# CTHT_0002220 – peptidyl-tRNA hydrolase, Chaetomium thermophilum

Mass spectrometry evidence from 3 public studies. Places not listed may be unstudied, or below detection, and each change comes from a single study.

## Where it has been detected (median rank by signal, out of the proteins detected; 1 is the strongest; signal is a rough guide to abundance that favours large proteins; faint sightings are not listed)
cultured cells: rank 1300 of 5000 (1 study)
mycelium: rank 1700 of 3700 (1 study)

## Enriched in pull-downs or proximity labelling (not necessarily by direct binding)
SND3-TwinStrep/CCDC47-FLAG pull-down vs wild-type control pull-down [anti-FLAG pull-downs from Chaetomium thermophilum membranes]: 2.1× (n=4)